DGGA 16:0_18:2

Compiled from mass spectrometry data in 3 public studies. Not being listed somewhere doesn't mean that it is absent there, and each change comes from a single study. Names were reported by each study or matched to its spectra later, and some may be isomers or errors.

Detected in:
- intestinal lumen (Homo sapiens) — 1 study
- stool (Homo sapiens) — 1 study
- feces (Mus musculus) — 1 study
- liver (Mus musculus) — 1 study
- liver tumor (Mus musculus) — 1 study
- aerial parts (Oryza sativa) — 1 study
- aerial parts (Solanum melongena) — 1 study

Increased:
- Fads2 knockout vs wild type, in liver of 8-10 week old male C57BL/6J mice: 1.9x (n=3)